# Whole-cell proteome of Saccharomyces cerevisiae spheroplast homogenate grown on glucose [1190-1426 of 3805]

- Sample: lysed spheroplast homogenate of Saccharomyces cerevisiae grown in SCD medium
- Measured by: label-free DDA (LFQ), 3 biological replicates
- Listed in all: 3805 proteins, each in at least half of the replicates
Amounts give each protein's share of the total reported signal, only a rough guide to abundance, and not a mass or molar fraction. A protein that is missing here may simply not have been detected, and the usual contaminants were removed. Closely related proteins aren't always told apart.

symbol	share (ppm)
SEC65	77
TPS3	77
MNN1	77
SEC18	77
HER1	77
MYO2	77
LCB2	77
RMT2	77
YMC1	77
EMC5	77
VPS33	76
LSB1	76
LSB3	76
UTP21	76
APT2	76
DBP9	76
CAP2	76
VPS35	76
DNM1	76
RGD3	76
YML108W	76
SPT6	76
ULS1	75
QCR9	75
VPS21	75
ESC1	75
ECM1	75
RSM28	75
TIM13	75
MNS1	75
SEN2	75
RPC82	75
PAM18	75
GET1	75
ETR1	74
RRP6	74
OPI3	74
GNP1	74
MYO5	74
YKE2	74
NOB1	74
SRP68	74
MDN1	74
REB1	73
GLC8	73
BUD7	73
IRC22	73
GIR2	73
PDR5	73
AIM9	73
ABF1	73
NBR9	73
DPL1	73
YBR126W-A	73
TRM8	72
SIP5	72
ERO1	72
GCD7	72
ABP140	72
CIS3	72
GAP1	72
MRN1	72
SLA2	72
GET4	72
GRE3	71
PRD1	71
UTR4	71
POL5	71
BEM2	71
ALD4	71
NOP9	71
GDE1	71
GYP5	70
PUS1	70
CHO1	70
HOC1	70
RAS1	70
ARP9	70
YCR043C	70
SPC3	70
ADE8	70
AIM2	70
YRB2	70
DOM34	70
RAP1	70
VTC1	69
TIF4632	69
RIF1	69
RDS3	69
SHP1	69
ISD11	69
SCD6	69
CTR86	69
PAM16	69
CDC21	69
TAN1	68
RPO31	68
STT3	68
SMC2	68
GLO3	68
MRPL15	68
SLH1	68
CYC8	68
MEF1	68
DIP2	68
HEM13	68
ARD1	67
RPB3	67
ASF1	67
RRP15	67
UTP25	67
RSP5	67
QNS1	67
IMP3	67
CHS5	67
MET4	67
RBD2	67
CDC53	67
TAF14	67
LEO1	67
YOL098C	66
PWP2	66
UTP5	66
MSC3	66
PPZ1	66
POM152	66
NMT1	66
EMC2	66
SNF1	66
MRPL49	66
RFC5	66
SFI1	66
EMW1	66
SAS10	66
NOT5	66
SEC20	65
COT1	65
VPS74	65
RCL1	65
RIB5	65
MCX1	65
PIS1	65
SHE2	65
AMD1	65
SEH1	65
YCR016W	65
ENT3	64
BRE5	64
GCD2	64
NUP159	64
MRPL35	64
YMR027W	64
UTP7	64
TRM2	64
COX17	64
TY1B-BL	63
KAP104	63
YME1	63
PAN5	63
MRP1	63
SCJ1	63
PAN1	63
GCD6	63
ELP2	63
BUD23	63
NFU1	63
ATP11	63
POA1	63
GRX4	63
RPC53	63
FMP52	63
NMA111	63
NDI1	62
SDA1	62
NOP6	62
MTD1	62
DRS1	62
AIM29	62
NPA3	62
QRI1	62
YKL063C	62
KAE1	62
APE1	62
ABZ1	62
APE4	62
DGK1	62
URB2	62
CTS1	62
TAF5	62
SNC1	62
LSM7	61
RPB7	61
SMI1	61
LHS1	61
GCN3	61
CDC28	61
NAM7	61
DID2	61
TWF1	61
YNL108C	61
PPT1	61
TSR4	61
COX13	61
YPT6	61
MRPL8	60
RPC31	60
STE2	60
NKP1	60
SFH1	60
YKR078W	60
DDR48	60
ATG27	60
SNF7	60
EMP47	60
DCC1	60
KEL3	60
MAK5	60
ADH5	60
CKI1	59
YCF1	59
YOR131C	59
SUR7	59
FUI1	59
UBP1	59
MXR1	59
HPM1	59
PMR1	59
MRD1	59
TMA64	59
MRPL7	59
END3	58
PAT1	58
DYN2	58
SPT15	58
BUD20	58
REI1	58
CBC2	58